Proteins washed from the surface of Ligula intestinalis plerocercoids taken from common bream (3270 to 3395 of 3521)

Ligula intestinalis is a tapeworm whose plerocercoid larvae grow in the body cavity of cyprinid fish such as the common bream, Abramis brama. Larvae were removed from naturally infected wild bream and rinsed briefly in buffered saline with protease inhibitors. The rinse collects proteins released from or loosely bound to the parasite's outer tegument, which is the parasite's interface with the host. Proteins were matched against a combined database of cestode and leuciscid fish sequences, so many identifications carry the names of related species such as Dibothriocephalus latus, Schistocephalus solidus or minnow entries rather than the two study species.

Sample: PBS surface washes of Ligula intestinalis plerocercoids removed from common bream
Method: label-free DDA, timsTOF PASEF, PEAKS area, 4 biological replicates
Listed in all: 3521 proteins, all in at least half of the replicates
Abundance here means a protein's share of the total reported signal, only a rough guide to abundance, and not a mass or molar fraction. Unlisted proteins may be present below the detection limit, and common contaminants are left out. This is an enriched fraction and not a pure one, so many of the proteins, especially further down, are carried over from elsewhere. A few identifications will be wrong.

R3I93_009424 – Deoxyribonuclease-2-alpha [A0AAN9D2B4] from Phoxinus phoxinus [3.1 ppm, detected in 2 of 4]
R3I93_003848 – Eukaryotic translation initiation factor 4 gamma 1 [A0AAN9DD59] from Phoxinus phoxinus [3.1 ppm, detected in 2 of 4]
A3F4U3 – Actin 1 from Taenia asiatica [3.1 ppm, detected in 3 of 4]
RAB8B – Ras-related protein Rab-8B [A0A0X3NPX2] from Schistocephalus solidus [3.1 ppm, detected in 2 of 4]
SSLN_LOCUS5345 – Ras-related protein Rab-8A [A0A183SM97] from Schistocephalus solidus [3.1 ppm, detected in 2 of 4]
DILT_LOCUS3300 – valine--tRNA ligase [A0A3P6UUQ0] from Dibothriocephalus latus [3 ppm, detected in 2 of 4]
TASK_LOCUS5838 – ATP-binding cassette sub-family E member 1 [A0A0R3W6K3] from Taenia asiatica [3 ppm, detected in 3 of 4]
EgrG_001052900 – ATP binding cassette sub family E [A0A068WCI3] from Echinococcus granulosus [3 ppm, detected in 3 of 4]
A0A915EWS2 – ATP binding cassette sub family E from Echinococcus canadensis [3 ppm, detected in 3 of 4]
EmuJ_001052900 – ATP binding cassette sub family E [A0A068YE03] from Echinococcus multilocularis [3 ppm, detected in 3 of 4]
TTAC_LOCUS8263 – ATP-binding cassette sub-family E member 1 [A0A0R3X4E4] from Hydatigena taeniaeformis [3 ppm, detected in 3 of 4]
EGR_03257 – ATP-binding cassette sub-family E member [W6V6H8] from Echinococcus granulosus [3 ppm, detected in 3 of 4]
MCOS_LOCUS2246 – ATP-binding cassette sub-family E member 1 [A0A0R3U664] from Mesocestoides corti [3 ppm, detected in 3 of 4]
R3I93_018094 – Caspase-7 [A0AAN9GX18] from Phoxinus phoxinus [3 ppm, detected in 2 of 4]
R3I93_005203 – UDP-glucose glycoprotein glucosyltransferase 2 [A0AAN9HCN4] from Phoxinus phoxinus [3 ppm, detected in 2 of 4]
SSLN_LOCUS6557 – EIF-4F 25 kDa subunit [A0A183SQQ9] from Schistocephalus solidus [3 ppm, detected in 3 of 4]
HNAJ_LOCUS798 – cAMP-dependent protein kinase type II regulatory subunit [A0A0R3T1N5] from Rodentolepis nana [3 ppm, detected in 2 of 4]
DILT_LOCUS18073 – Guanylate kinase-like domain-containing protein [A0A3P7P387] from Dibothriocephalus latus [2.9 ppm, detected in 2 of 4]
R3I93_016378 – Epiplakin [A0AAN9GZN2] from Phoxinus phoxinus [2.9 ppm, detected in 2 of 4]
EmuJ_000859400 – small monomeric GTPase [A0A068Y894] from Echinococcus multilocularis [2.9 ppm, detected in 2 of 4]
EGR_01616 – small monomeric GTPase [W6V9Z6] from Echinococcus granulosus [2.9 ppm, detected in 2 of 4]
TASK_LOCUS3914 – small monomeric GTPase [A0A0R3W292] from Taenia asiatica [2.9 ppm, detected in 2 of 4]
TTAC_LOCUS7418 – small monomeric GTPase [A0A0R3X2C4] from Hydatigena taeniaeformis [2.9 ppm, detected in 2 of 4]
EgrG_000859400 – small monomeric GTPase [A0A068W961] from Echinococcus granulosus [2.9 ppm, detected in 2 of 4]
ppp1caa – Serine/threonine-protein phosphatase [A0A8E6QMT6] from Pimephales promelas [2.9 ppm, detected in 2 of 4]
R3I93_001915 – Serine/threonine-protein phosphatase [A0AAN9DLL0] from Phoxinus phoxinus [2.9 ppm, detected in 2 of 4]
DILT_LOCUS14759 – Immunoglobulin I-set domain-containing protein [A0A3P7M9Q1] from Dibothriocephalus latus [2.9 ppm, detected in 2 of 4]
R3I93_015120 – glycerophosphocholine cholinephosphodiesterase [A0AAN9CKT1] from Phoxinus phoxinus [2.9 ppm, detected in 2 of 4]
R3I93_009985 – Septin-type G domain-containing protein [A0AAN9CZ86] from Phoxinus phoxinus [2.9 ppm, detected in 2 of 4]
R3I93_004565 – RNA-binding protein FUS [A0AAN9DDL1] from Phoxinus phoxinus [2.8 ppm, detected in 2 of 4]
DILT_LOCUS11452 – Uncharacterized protein [A0A3P7MCH9] from Dibothriocephalus latus [2.8 ppm, detected in 2 of 4]
R3I93_012559 – Serine/threonine protein phosphatase 2A regulatory subunit [A0AAN9CS47] from Phoxinus phoxinus [2.7 ppm, detected in 2 of 4]
TASK_LOCUS4165 – Twitchin [A0A3P6QK85] from Taenia asiatica [2.7 ppm, detected in 2 of 4]
A0A0R3W2S9 – TITIN protein from Taenia asiatica [2.7 ppm, detected in 2 of 4]
R3I93_001037 – Very long-chain specific acyl-CoA dehydrogenase, mitochondrial [A0AAN9DQQ0] from Phoxinus phoxinus [2.7 ppm, detected in 2 of 4]
R3I93_018862 – RRM domain-containing protein [A0AAN9CDY9] from Phoxinus phoxinus [2.7 ppm, detected in 2 of 4]
R3I93_001858 – Small monomeric GTPase [A0AAN9HGA4] from Phoxinus phoxinus [2.7 ppm, detected in 2 of 4]
HDID_LOCUS9248 – Aldolase_II domain-containing protein [A0A0R3SUQ7] from Hymenolepis diminuta [2.7 ppm, detected in 2 of 4]
EGR_01364 – Alpha-adducin [W6USU0] from Echinococcus granulosus [2.7 ppm, detected in 2 of 4]
WMSIL1_LOCUS5692 – Class II aldolase/adducin N-terminal domain-containing protein [A0A564YEX0] from Hymenolepis diminuta [2.7 ppm, detected in 2 of 4]
TTAC_LOCUS10372 – Aldolase_II domain-containing protein [A0A0R3XA12] from Hydatigena taeniaeformis [2.7 ppm, detected in 2 of 4]
EmuJ_000830600 – Adducin related protein [A0A068YEQ8] from Echinococcus multilocularis [2.7 ppm, detected in 2 of 4]
TASK_LOCUS5061 – Aldolase_II domain-containing protein [A0A0R3W4S2] from Taenia asiatica [2.7 ppm, detected in 2 of 4]
EgrG_000830600 – Adducin related protein [A0A068W7V7] from Echinococcus granulosus [2.7 ppm, detected in 2 of 4]
R3I93_013459 – Sulfhydryl oxidase [A0AAN9CSE9] from Phoxinus phoxinus [2.7 ppm, detected in 2 of 4]
K7XJH8 – Tubulin alpha chain from Spirometra erinaceieuropaei [2.6 ppm, detected in 2 of 4]
DILT_LOCUS16763 – Uncharacterized protein [A0A3P7NMK9] from Dibothriocephalus latus [2.6 ppm, detected in 2 of 4]
YJBQ – UPF0047 protein YjbQ [A0A0X3Q0H3] from Schistocephalus solidus [2.6 ppm, detected in 2 of 4]
DILT_LOCUS9245 – Myosin tail domain-containing protein [A0A3P7L9T4] from Dibothriocephalus latus [2.6 ppm, detected in 2 of 4]
PDIA6 – Thioredoxin domain-containing protein [A0A0X3NQ83] from Schistocephalus solidus [2.6 ppm, detected in 2 of 4]
DILT_LOCUS10095 – Importin N-terminal domain-containing protein [A0A3P7LBY0] from Dibothriocephalus latus [2.6 ppm, detected in 2 of 4]
DILT_LOCUS14804 – OBG-type G domain-containing protein [A0A3P7MAK2] from Dibothriocephalus latus [2.6 ppm, detected in 2 of 4]
TR110591 – Calcium-transporting ATPase [A0A0X3PD52] from Schistocephalus solidus [2.6 ppm, detected in 2 of 4]
R3I93_001017 – Triokinase/FMN cyclase [A0AAN9HIR7] from Phoxinus phoxinus [2.6 ppm, detected in 2 of 4]
DILT_LOCUS6749 – Calponin-homology (CH) domain-containing protein [A0A3P7LLW4] from Dibothriocephalus latus [2.6 ppm, detected in 2 of 4]
R3I93_014440 – Small nuclear ribonucleoprotein Sm D3 [A0AAN9CN72] from Phoxinus phoxinus [2.6 ppm, detected in 2 of 4]
R3I93_003127 – Choline/carnitine acyltransferase domain-containing protein [A0AAN9DF94] from Phoxinus phoxinus [2.5 ppm, detected in 2 of 4]
R3I93_018709 – UBR-type domain-containing protein [A0AAN9CFU3] from Phoxinus phoxinus [2.5 ppm, detected in 2 of 4]
MCOS_LOCUS4475 – isoleucine--tRNA ligase [A0A0R3UC26] from Mesocestoides corti [2.5 ppm, detected in 2 of 4]
R3I93_013319 – Serine/threonine-protein phosphatase 2A 55 kDa regulatory subunit B [A0AAN9CR74] from Phoxinus phoxinus [2.5 ppm, detected in 3 of 4]
DILT_LOCUS14580 – Annexin [A0A3P7Q356] from Dibothriocephalus latus [2.5 ppm, detected in 2 of 4]
DILT_LOCUS2804 – Amino acid transporter [A0A3P6UF00] from Dibothriocephalus latus [2.5 ppm, detected in 2 of 4]
TASK_LOCUS3686 – Amino acid transporter [A0A0R3W1Q8] from Taenia asiatica [2.5 ppm, detected in 2 of 4]
TTAC_LOCUS9386 – Histone H4 [A0A0R3X780] from Hydatigena taeniaeformis [2.5 ppm, detected in 2 of 4]
R3I93_020509 – IF rod domain-containing protein [A0AAN9CA62] from Phoxinus phoxinus [2.5 ppm, detected in 2 of 4]
R3I93_005259 – Splicing factor 3B subunit 1 [A0AAN9DFP3] from Phoxinus phoxinus [2.4 ppm, detected in 2 of 4]
R3I93_020870 – Aminopeptidase [A0AAN9C8H8] from Phoxinus phoxinus [2.4 ppm, detected in 3 of 4]
R3I93_005105 – Translin [A0AAN9DBP9] from Phoxinus phoxinus [2.4 ppm, detected in 2 of 4]
R3I93_011431 – AAA+ ATPase domain-containing protein [A0AAN9H4G8] from Phoxinus phoxinus [2.4 ppm, detected in 3 of 4]
EGR_08839 – Phosphoglucomutase (alpha-D-glucose-1,6-bisphosphate-dependent) [A0A068WZL7] from Echinococcus granulosus [2.4 ppm, detected in 2 of 4]
DILT_LOCUS13457 – DOP1-like TPR domain-containing protein [A0A3P7PHW7] from Dibothriocephalus latus [2.4 ppm, detected in 2 of 4]
SSLN_LOCUS14284 – DUF5734 domain-containing protein [A0A0X3Q2W6] from Schistocephalus solidus [2.4 ppm, detected in 2 of 4]
TASK_LOCUS8837 – Heat shock protein 70 [A0A0R3WDJ2] from Taenia asiatica [2.4 ppm, detected in 2 of 4]
J9PDQ2 – Heat shock protein 70 from Taenia multiceps [2.4 ppm, detected in 2 of 4]
R3I93_016498 – Succinate dehydrogenase [ubiquinone] flavoprotein subunit, mitochondrial [A0AAN9CL92] from Phoxinus phoxinus [2.4 ppm, detected in 2 of 4]
R3I93_007776 – FERM domain-containing protein [A0AAN9DAK1] from Phoxinus phoxinus [2.3 ppm, detected in 2 of 4]
R3I93_000531 – Mitochondrial carrier homolog 2 [A0AAN9HKV7] from Phoxinus phoxinus [2.3 ppm, detected in 2 of 4]
R3I93_016545 – Triosephosphate isomerase [A0AAN9GZC9] from Phoxinus phoxinus [2.3 ppm, detected in 3 of 4]
DILT_LOCUS9948 – AAA+ ATPase domain-containing protein [A0A3P7LR08] from Dibothriocephalus latus [2.3 ppm, detected in 2 of 4]
A0A5K3FG57 – GMP synthase (glutamine-hydrolyzing) from Mesocestoides corti [2.3 ppm, detected in 2 of 4]
A0A5K3FFU5 – GMP synthase (glutamine-hydrolyzing) from Mesocestoides corti [2.3 ppm, detected in 2 of 4]
MCOS_LOCUS9180 – GMP synthase (glutamine-hydrolyzing) [A0A0R3UN30] from Mesocestoides corti [2.3 ppm, detected in 2 of 4]
DILT_LOCUS8031 – Myosin tail domain-containing protein [A0A3P7LFR4] from Dibothriocephalus latus [2.3 ppm, detected in 2 of 4]
SSLN_LOCUS13886 – dihydropyrimidinase [A0A3P7EN86] from Schistocephalus solidus [2.2 ppm, detected in 2 of 4]
TR102622 – dihydropyrimidinase [A0A0X3P9W9] from Schistocephalus solidus [2.2 ppm, detected in 2 of 4]
A0A183TBN8 – dihydropyrimidinase from Schistocephalus solidus [2.2 ppm, detected in 2 of 4]
R3I93_006899 – thioredoxin-dependent peroxiredoxin [A0AAN9DA06] from Phoxinus phoxinus [2.2 ppm, detected in 2 of 4]
MCOS_LOCUS8065 – Uncharacterized protein [A0A158QVK3] from Mesocestoides corti [2.2 ppm, detected in 2 of 4]
EmuJ_000373050 – RAB6A member RAS oncolocus tag family [A0A068Y2G2] from Echinococcus multilocularis [2.2 ppm, detected in 2 of 4]
A0A5K3F2M6 – Ras-related protein Rab6 from Mesocestoides corti [2.2 ppm, detected in 2 of 4]
A0A915EWG1 – Ras-related protein Rab-6A from Echinococcus canadensis [2.2 ppm, detected in 2 of 4]
WMSIL1_LOCUS3884 – Ras-related protein Rab-6A [A0A564Y9B1] from Hymenolepis diminuta [2.2 ppm, detected in 2 of 4]
SSLN_LOCUS11554 – Ras-related protein Rab-6A [A0A183T506] from Schistocephalus solidus [2.2 ppm, detected in 2 of 4]
EGR_09444 – RAB6A member RAS oncogene family [U6JK58] from Echinococcus granulosus [2.2 ppm, detected in 2 of 4]
R3I93_014720 – RRM domain-containing protein [A0AAN9CND7] from Phoxinus phoxinus [2.2 ppm, detected in 2 of 4]
R3I93_010316 – Translocon Sec61/SecY plug domain-containing protein [A0AAN9D1S5] from Phoxinus phoxinus [2.2 ppm, detected in 3 of 4]
DILT_LOCUS7183 – Uncharacterized protein [A0A3P7NSA0] from Dibothriocephalus latus [2.2 ppm, detected in 2 of 4]
DILT_LOCUS2416 – PCI domain-containing protein [A0A3P6SRA5] from Dibothriocephalus latus [2.2 ppm, detected in 2 of 4]
R3I93_018143 – Galactokinase [A0AAN9CFP5] from Phoxinus phoxinus [2.2 ppm, detected in 2 of 4]
EmuJ_001000200 – RNA-splicing ligase RtcB homolog [A0A068YG30] from Echinococcus multilocularis [2.2 ppm, detected in 2 of 4]
A0A5K3FVH2 – RNA-splicing ligase RtcB homolog from Mesocestoides corti [2.2 ppm, detected in 2 of 4]
EgrG_001000200 – RNA-splicing ligase RtcB homolog [A0A068WFU5] from Echinococcus granulosus [2.2 ppm, detected in 2 of 4]
EGR_00905 – RNA-splicing ligase RtcB homolog [W6UUK6] from Echinococcus granulosus [2.2 ppm, detected in 2 of 4]
R3I93_019928 – SRCR domain-containing protein [A0AAN9CCI0] from Phoxinus phoxinus [2.1 ppm, detected in 2 of 4]
WMSIL1_LOCUS13391 – deoxyribose-phosphate aldolase [A0A564Z973] from Hymenolepis diminuta [2.1 ppm, detected in 2 of 4]
HDID_LOCUS2462 – deoxyribose-phosphate aldolase [A0A0R3SCW5] from Hymenolepis diminuta [2.1 ppm, detected in 2 of 4]
HDID_LOCUS7674 – Tubulin beta chain [A0A0R3SRA0] from Hymenolepis diminuta [2.1 ppm, detected in 2 of 4]
TTAC_LOCUS65 – Fe2OG dioxygenase domain-containing protein [A0A158RD84] from Hydatigena taeniaeformis [2.1 ppm, detected in 3 of 4]
MCOS_LOCUS3860 – Fe2OG dioxygenase domain-containing protein [A0A0R3UAB1] from Mesocestoides corti [2.1 ppm, detected in 3 of 4]
WMSIL1_LOCUS12751 – Prolyl 4-hydroxylase alpha subunit domain-containing protein [A0A564Z641] from Hymenolepis diminuta [2.1 ppm, detected in 3 of 4]
A0A5K3G147 – Fe2OG dioxygenase domain-containing protein from Mesocestoides corti [2.1 ppm, detected in 3 of 4]
DILT_LOCUS4675 – Fe2OG dioxygenase domain-containing protein [A0A3P7KW75] from Dibothriocephalus latus [2.1 ppm, detected in 3 of 4]
SSLN_LOCUS5418 – procollagen-lysine 5-dioxygenase [A0A183SMH0] from Schistocephalus solidus [2.1 ppm, detected in 3 of 4]
TTAC_LOCUS64 – Procollagen-lysine 5-dioxygenase [A0A158RD83] from Hydatigena taeniaeformis [2.1 ppm, detected in 3 of 4]
TASK_LOCUS3627 – Fe2OG dioxygenase domain-containing protein [A0A0R3W1K9] from Taenia asiatica [2.1 ppm, detected in 3 of 4]
A0A5K3FVX8 – Fe2OG dioxygenase domain-containing protein from Mesocestoides corti [2.1 ppm, detected in 3 of 4]
EmuJ_000443100 – Procollagen lysine2 oxoglutarate 5 dioxygenase [A0A068Y4I5] from Echinococcus multilocularis [2.1 ppm, detected in 3 of 4]
EGR_02415 – Procollagen lysine2 oxoglutarate 5 dioxygenase [A0A068WND4] from Echinococcus granulosus [2.1 ppm, detected in 3 of 4]
HNAJ_LOCUS5860 – Fe2OG dioxygenase domain-containing protein [A0A0R3TFM3] from Rodentolepis nana [2.1 ppm, detected in 3 of 4]
HDID_LOCUS208 – procollagen-lysine 5-dioxygenase [A0A158QBM6] from Hymenolepis diminuta [2.1 ppm, detected in 3 of 4]
MCOS_LOCUS679 – procollagen-lysine 5-dioxygenase [A0A3P6HGD4] from Mesocestoides corti [2.1 ppm, detected in 3 of 4]
A0A158R7C9 – Fe2OG dioxygenase domain-containing protein from Taenia asiatica [2.1 ppm, detected in 3 of 4]
TASK_LOCUS3626 – Fe2OG dioxygenase domain-containing protein [A0A3P6P6V4] from Taenia asiatica [2.1 ppm, detected in 3 of 4]
A0A5K3EYB7 – procollagen-lysine 5-dioxygenase from Mesocestoides corti [2.1 ppm, detected in 3 of 4]
WMSIL1_LOCUS12938 – Fe2OG dioxygenase domain-containing protein [A0A564Z6E8] from Hymenolepis diminuta [2.1 ppm, detected in 3 of 4]
DILT_LOCUS6703 – Importin N-terminal domain-containing protein [A0A3P7NQW6] from Dibothriocephalus latus [2.1 ppm, detected in 2 of 4]